C17C3.1 – Palmitoyl-CoA hydrolase, Caenorhabditis elegans

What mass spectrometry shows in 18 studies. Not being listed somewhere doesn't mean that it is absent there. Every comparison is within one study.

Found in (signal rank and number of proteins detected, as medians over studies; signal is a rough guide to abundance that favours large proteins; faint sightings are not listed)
- whole animal; no. 1600 of 5000 (3 studies, 1400 to 1800)
- young adult; no. 1600 of 5200 (2 studies, 1600 to 1700)
- intestine; no. 1100 of 2100 (1 study)
- whole organism; no. 1700 of 4500 (5 studies, 1500 to 2100)
- whole body; no. 2500 of 5100 (4 studies, 1700 to 2900)

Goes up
- single whole adult Caenorhabditis elegans worms | adult day 10 vs adult day 1 | 2.8x (n=10)
- single whole adult Caenorhabditis elegans worms | adult day 5 vs adult day 1 | 2.1x (n=11)
- whole adult Caenorhabditis elegans worms fed E. coli HT115 | adult day 12 vs adult day 2, both control RNAi | 1.7x (n=5)

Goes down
- insoluble protein aggregates from Caenorhabditis elegans | day 6 vs day 0, wild type | 1.9x (n=3)
- whole 4-day-old adult Caenorhabditis elegans EG1285 unc-47p::GFP GABAergic reporter worms | 200 µg/mL silica nanoparticles vs water mock control | 1.6x (n=6)

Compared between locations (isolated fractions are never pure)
- Caenorhabditis elegans | gonad vs intestine, single-worm tissue | 6.3x lower (n=6)
- Caenorhabditis elegans | gonad vs intestine, tissue pooled from five worms | 14x lower (n=4)
- Caenorhabditis elegans | gonad vs intestine | 20x lower (n=3)